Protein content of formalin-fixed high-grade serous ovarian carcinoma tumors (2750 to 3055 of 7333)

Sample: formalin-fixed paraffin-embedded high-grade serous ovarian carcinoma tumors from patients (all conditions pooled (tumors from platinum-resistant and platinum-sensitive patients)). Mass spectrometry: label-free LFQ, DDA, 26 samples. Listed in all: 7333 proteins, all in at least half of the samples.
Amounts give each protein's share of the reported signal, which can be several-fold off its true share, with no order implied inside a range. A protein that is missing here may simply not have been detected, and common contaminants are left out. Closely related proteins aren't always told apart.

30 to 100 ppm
symbol	description
AAK1	AP2-associated protein kinase 1
ABRAXAS2	BRISC complex subunit Abraxas 2
ACADSB	Short/branched chain specific acyl-CoA dehydrogenase, mitochondrial
ACSF3	Malonate--CoA ligase ACSF3, mitochondrial
AP3S1	AP-3 complex subunit sigma-1
AQR	RNA helicase aquarius
ARFGEF1	Brefeldin A-inhibited guanine nucleotide-exchange protein 1
ARHGEF17	Rho guanine nucleotide exchange factor 17
ARMC10	Armadillo repeat-containing protein 10
ASL	Argininosuccinate lyase
ASPN	Asporin
ATG3	Ubiquitin-like-conjugating enzyme ATG3
BEND5	BEN domain-containing protein 5
BYSL	Bystin
C8A	Complement component C8 alpha chain
CBX1	Chromobox protein homolog 1
CCDC12	Coiled-coil domain-containing protein 12
CCDC93	Coiled-coil domain-containing protein 93
CDC42EP5	Cdc42 effector protein 5
CDH6	Cadherin-6
CFHR1	Complement factor H-related protein 1
CHMP1A	Charged multivesicular body protein 1a
CISD2	CDGSH iron-sulfur domain-containing protein 2
CLPTM1	Putative lipid scramblase CLPTM1
CMTR1	Cap-specific mRNA (nucleoside-2'-O-)-methyltransferase 1
CREB1	Cyclic AMP-responsive element-binding protein 1
CTPS2	CTP synthase 2
DAG1	Dystroglycan 1
DDX24	ATP-dependent RNA helicase DDX24
DDX41	Probable ATP-dependent RNA helicase DDX41
DDX56	Probable ATP-dependent RNA helicase DDX56
DHX16	Pre-mRNA-splicing factor ATP-dependent RNA helicase DHX16
DNAAF5	Dynein axonemal assembly factor 5
DNAJA3	DnaJ homolog subfamily A member 3, mitochondrial
DNAJC2	DnaJ homolog subfamily C member 2
DR1	Protein Dr1
EDC3	Enhancer of mRNA-decapping protein 3
EHMT1	Histone-lysine N-methyltransferase EHMT1
EMSY	BRCA2-interacting transcriptional repressor EMSY
EXOSC2	Exosome complex component RRP4
FAF1	FAS-associated factor 1
FECH	Ferrochelatase, mitochondrial
FLAD1	FAD synthase
GIT2	ARF GTPase-activating protein GIT2
GOLIM4	Golgi integral membrane protein 4
GPX3	Glutathione peroxidase 3
GSK3A	Glycogen synthase kinase-3 alpha
GTF2F1	General transcription factor IIF subunit 1
HAT1	Histone acetyltransferase type B catalytic subunit
HK3	Hexokinase-3
HMBS	Porphobilinogen deaminase
IGHV3-74	Immunoglobulin heavy variable 3-74
IL16	Pro-interleukin-16
ISLR	Immunoglobulin superfamily containing leucine-rich repeat protein
KIF1A	Kinesin-like protein KIF1A
LAMTOR2	Ragulator complex protein LAMTOR2
LANCL2	LanC-like protein 2
LUZP1	Leucine zipper protein 1
MAN2B1	Lysosomal alpha-mannosidase
MCAM	Cell surface glycoprotein MUC18
MCRIP1	Mapk-regulated corepressor-interacting protein 1
MEX3A	RNA-binding protein MEX3A
MMP14	Matrix metalloproteinase-14
MOCS3	Adenylyltransferase and sulfurtransferase MOCS3
MRPL19	Large ribosomal subunit protein bL19m
MRPL4	Large ribosomal subunit protein uL4m
MRPL43	Large ribosomal subunit protein mL43
MRPL45	Large ribosomal subunit protein mL45
MRPL46	Large ribosomal subunit protein mL46
MRPL49	Large ribosomal subunit protein mL49
MRPS27	Small ribosomal subunit protein mS27
MRPS6	Small ribosomal subunit protein bS6m
MRPS7	Small ribosomal subunit protein uS7m
MRPS9	Small ribosomal subunit protein uS9m
MYO18A	Unconventional myosin-XVIIIa
NAA25	N-alpha-acetyltransferase 25, NatB auxiliary subunit
NAXD	ATP-dependent (S)-NAD(P)H-hydrate dehydratase
NCAPG2	Condensin-2 complex subunit G2
NCOR1	Nuclear receptor corepressor 1
NDUFA12	NADH dehydrogenase [ubiquinone] 1 alpha subcomplex subunit 12
NELFCD	Negative elongation factor C/D
NENF	Neudesin
NIPBL	Nipped-B-like protein
NPEPL1	Probable aminopeptidase NPEPL1
NPTN	Neuroplastin
NUFIP2	FMR1-interacting protein NUFIP2
NUMB	Protein numb homolog
P3H3	Prolyl 3-hydroxylase 3
PAK4	Serine/threonine-protein kinase PAK 4
PDP1	[Pyruvate dehydrogenase [acetyl-transferring]]-phosphatase 1, mitochondrial
PIK3CA	Phosphatidylinositol 4,5-bisphosphate 3-kinase catalytic subunit alpha isoform
POGLUT3	Protein O-glucosyltransferase 3
PPID	Peptidyl-prolyl cis-trans isomerase D
PPP6C	Serine/threonine-protein phosphatase 6 catalytic subunit
PPWD1	Peptidylprolyl isomerase domain and WD repeat-containing protein 1
PQBP1	Polyglutamine-binding protein 1
PRKAG1	5'-AMP-activated protein kinase subunit gamma-1
PSPH	Phosphoserine phosphatase
QNG1	Queuosine 5'-phosphate N-glycosylase/hydrolase
RAB34	Ras-related protein Rab-34
RAB35	Ras-related protein Rab-35
RAB5A	Ras-related protein Rab-5A
RABGAP1	Rab GTPase-activating protein 1
RABL6	Rab-like protein 6
RBM27	RNA-binding protein 27
RBP4	Retinol-binding protein 4
RNF114	E3 ubiquitin-protein ligase RNF114
RTN1	Reticulon-1
SCAMP2	Secretory carrier-associated membrane protein 2
SCO1	Protein SCO1 homolog, mitochondrial
SEC62	Translocation protein SEC62
SLC4A1AP	Kanadaptin
SMARCB1	SWI/SNF-related matrix-associated actin-dependent regulator of chromatin subfamily B member 1
SULT1A4/SULT1A3	Sulfotransferase 1A4
TBC1D5	TBC1 domain family member 5
THOC1	THO complex subunit 1
TIMM10	Mitochondrial import inner membrane translocase subunit Tim10
TMOD1	Tropomodulin-1
TPX2	Targeting protein for Xklp2
TRIOBP	TRIO and F-actin-binding protein
URI1	Unconventional prefoldin RPB5 interactor 1
USP15	Ubiquitin carboxyl-terminal hydrolase 15
VPS11	Vacuolar protein sorting-associated protein 11 homolog
VPS16	Vacuolar protein sorting-associated protein 16 homolog
WASHC2A	WASH complex subunit 2A
YTHDC1	YTH domain-containing protein 1
ZC3H6	Zinc finger CCCH domain-containing protein 6
ZC3HAV1L	Zinc finger CCCH-type antiviral protein 1-like
ZCCHC8	Zinc finger CCHC domain-containing protein 8
ZW10	Centromere/kinetochore protein zw10 homolog

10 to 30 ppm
gene	protein_name
ACOX3	Peroxisomal acyl-coenzyme A oxidase 3
ACSL4	Long-chain-fatty-acid--CoA ligase 4
ACTBL2	Beta-actin-like protein 2
ADISSP	Adipose-secreted signaling protein
AFAP1L2	Actin filament-associated protein 1-like 2
AIF1L	Allograft inflammatory factor 1-like
AKT1	RAC-alpha serine/threonine-protein kinase
ARL2	ADP-ribosylation factor-like protein 2
ARL8A	ADP-ribosylation factor-like protein 8A
ARMC8	Armadillo repeat-containing protein 8
ARMCX3	Armadillo repeat-containing X-linked protein 3
ASH2L	Set1/Ash2 histone methyltransferase complex subunit ASH2
ATP6V1F	V-type proton ATPase subunit F
BABAM1	BRISC and BRCA1-A complex member 1
BCS1L	Mitochondrial chaperone BCS1
BLM	RecQ-like DNA helicase BLM
BPHL	Serine hydrolase BPHL
BPTF	Nucleosome-remodeling factor subunit BPTF
BRK1	Protein BRICK1
C8B	Complement component C8 beta chain
CASP6	Caspase-6
CASP8	Caspase-8
CCDC137	Coiled-coil domain-containing protein 137
CDK5	Cyclin-dependent kinase 5
CEBPZ	CCAAT/enhancer-binding protein zeta
CHMP2B	Charged multivesicular body protein 2b
CNOT3	CCR4-NOT transcription complex subunit 3
CNTRL	Centriolin
COA6	Cytochrome c oxidase assembly factor 6 homolog
CTNNA2	Catenin alpha-2
CTNNBL1	Beta-catenin-like protein 1
CYB5B	Cytochrome b5 type B
CYBA	Cytochrome b-245 light chain
DCUN1D1	DCN1-like protein 1
DDX60	Probable ATP-dependent RNA helicase DDX60
DEPTOR	DEP domain-containing mTOR-interacting protein
DHX29	ATP-dependent RNA helicase DHX29
DRAP1	Dr1-associated corepressor
DTD1	D-aminoacyl-tRNA deacylase 1
EHHADH	Peroxisomal bifunctional enzyme
ELAC2	Zinc phosphodiesterase ELAC protein 2
ELMO1	Engulfment and cell motility protein 1
EMC2	ER membrane protein complex subunit 2
ETFDH	Electron transfer flavoprotein-ubiquinone oxidoreductase, mitochondrial
FAM98A	Protein FAM98A
FHIP2A	FHF complex subunit HOOK interacting protein 2A
FUNDC2	FUN14 domain-containing protein 2
GALNT1	Polypeptide N-acetylgalactosaminyltransferase 1
GBP4	Guanylate-binding protein 4
GCLM	Glutamate--cysteine ligase regulatory subunit
GET4	Golgi to ER traffic protein 4 homolog
GTF2F2	General transcription factor IIF subunit 2
GTPBP1	GTP-binding protein 1
H2AX	Histone H2AX
HERC4	Probable E3 ubiquitin-protein ligase HERC4
HEXIM1	Protein HEXIM1
HSD17B8	(3R)-3-hydroxyacyl-CoA dehydrogenase
HSF1	Heat shock factor protein 1
HSP90AB2P	Putative heat shock protein HSP 90-beta 2
HTRA2	Serine protease HTRA2, mitochondrial
IDH3G	Isocitrate dehydrogenase [NAD] subunit gamma, mitochondrial
IGKV2D-28/IGKV2-28	Immunoglobulin kappa variable 2D-28
IGSF8	Immunoglobulin superfamily member 8
IK	Protein Red
IRF2BP1	Interferon regulatory factor 2-binding protein 1
KIFC1	Kinesin-like protein KIFC1
L2HGDH	L-2-hydroxyglutarate dehydrogenase, mitochondrial
LBP	Lipopolysaccharide-binding protein
LCN2	Neutrophil gelatinase-associated lipocalin
LGMN	Legumain
LIG1	DNA ligase 1
LSM14B	Protein LSM14 homolog B
LTBP1	Latent-transforming growth factor beta-binding protein 1
LYN	Tyrosine-protein kinase Lyn
LZTFL1	Leucine zipper transcription factor-like protein 1
MAOB	Amine oxidase [flavin-containing] B
MAPKAPK2	MAP kinase-activated protein kinase 2
MCMBP	Mini-chromosome maintenance complex-binding protein
MEMO1	Protein MEMO1
MEPCE	7SK snRNA methylphosphate capping enzyme
MFN1	Mitofusin-1
MON2	Protein MON2 homolog
MRPL15	Large ribosomal subunit protein uL15m
MRPL38	Large ribosomal subunit protein mL38
MRPL44	Large ribosomal subunit protein mL44
MRPS23	Small ribosomal subunit protein mS23
MRPS5	Small ribosomal subunit protein uS5m
MSI2	RNA-binding protein Musashi homolog 2
MTPAP	Poly(A) RNA polymerase, mitochondrial
MVD	Diphosphomevalonate decarboxylase
MYH11	Myosin-11
NAGA	Alpha-N-acetylgalactosaminidase
NARS2	Asparaginyl-tRNA synthetase
NDUFA7	NADH dehydrogenase [ubiquinone] 1 alpha subcomplex subunit 7
NDUFAB1	Acyl carrier protein, mitochondrial
NECAP2	Adaptin ear-binding coat-associated protein 2
NFIA	Nuclear factor 1 A-type
NFYC	Nuclear transcription factor Y subunit gamma
NIBAN1	Protein Niban 1
NOVA2	RNA-binding protein Nova-2
NSDHL	Sterol-4-alpha-carboxylate 3-dehydrogenase, decarboxylating
NUDCD3	NudC domain-containing protein 3
NUP37	Nucleoporin Nup37
NUP50	Nuclear pore complex protein Nup50
PAF1	RNA polymerase II-associated factor 1 homolog
PANK4	4'-phosphopantetheine phosphatase
PAPSS2	Bifunctional 3'-phosphoadenosine 5'-phosphosulfate synthase 2
PARD3	Partitioning defective 3 homolog
PAWR	PRKC apoptosis WT1 regulator protein
PBX1	Pre-B-cell leukemia transcription factor 1
PEX11B	Peroxisomal membrane protein 11B
PI4K2A	Phosphatidylinositol 4-kinase type 2-alpha
PIGS	GPI-anchor transamidase component PIGS
PIP4K2C	Phosphatidylinositol 5-phosphate 4-kinase type-2 gamma
PKN1	Serine/threonine-protein kinase N1
PKP4	Plakophilin-4
PLCB3	1-phosphatidylinositol 4,5-bisphosphate phosphodiesterase beta-3
POLDIP2	Polymerase delta-interacting protein 2
POLR1A	DNA-directed RNA polymerase I subunit RPA1
PPM1F	Protein phosphatase 1F
PPP4R2	Serine/threonine-protein phosphatase 4 regulatory subunit 2
PPP6R2	Serine/threonine-protein phosphatase 6 regulatory subunit 2
PPP6R3	Serine/threonine-protein phosphatase 6 regulatory subunit 3
PSMG1	Proteasome assembly chaperone 1
PTP4A2	Protein tyrosine phosphatase type IVA 2
PWP2	Periodic tryptophan protein 2 homolog
RAB11FIP1	Rab11 family-interacting protein 1
RAB13	Ras-related protein Rab-13
RAB32	Ras-related protein Rab-32
RAB3D	Ras-related protein Rab-3D
RABEP2	Rab GTPase-binding effector protein 2
RBBP5	Retinoblastoma-binding protein 5
RBBP9	Serine hydrolase RBBP9
RER1	Protein RER1
RGS10	Regulator of G-protein signaling 10
RPAP3	RNA polymerase II-associated protein 3
RUSF1	RUS family member 1
SCAF4	SR-related and CTD-associated factor 4
SDSL	Serine dehydratase-like
SEL1L	Protein sel-1 homolog 1
SH3BP1	SH3 domain-binding protein 1
SIAE	Sialate O-acetylesterase
SIPA1	Signal-induced proliferation-associated protein 1
SIRT5	NAD-dependent protein deacylase sirtuin-5, mitochondrial
SLC1A5	Neutral amino acid transporter B(0)
SLC44A2	Choline transporter-like protein 2
SMARCA1	SWI/SNF-related matrix-associated actin-dependent regulator of chromatin subfamily A member 1
SMNDC1	Survival of motor neuron-related-splicing factor 30
SNX17	Sorting nexin-17
SORBS3	Vinexin
SRPK1	SRSF protein kinase 1
STAB1	Stabilin-1
STAM2	Signal transducing adapter molecule 2
STAT5A	Signal transducer and activator of transcription 5A
STAT6	Signal transducer and activator of transcription 6
STX5	Syntaxin-5
SUOX	Sulfite oxidase, mitochondrial
SUPT4H1	Transcription elongation factor SPT4
SYAP1	Synapse-associated protein 1
SYNJ2BP	Synaptojanin-2-binding protein
TATDN1	Deoxyribonuclease TATDN1
TCEAL3/TCEAL6	Transcription elongation factor A protein-like 3
TFCP2	Alpha-globin transcription factor CP2
TMED3	Transmembrane emp24 domain-containing protein 3
TMEM63A	Mechanosensitive cation channel TMEM63A
TNPO2	Transportin-2
TSC22D4	TSC22 domain family protein 4
UTP20	Small subunit processome component 20 homolog
VCPIP1	Deubiquitinating protein VCPIP1
WDR13	WD repeat-containing protein 13
WDR33	pre-mRNA 3' end processing protein WDR33
WDR43	WD repeat-containing protein 43
WIZ	Protein Wiz
YES1	Tyrosine-protein kinase Yes
ZHX2	Zinc fingers and homeoboxes protein 2
ZMYM3	Zinc finger MYM-type protein 3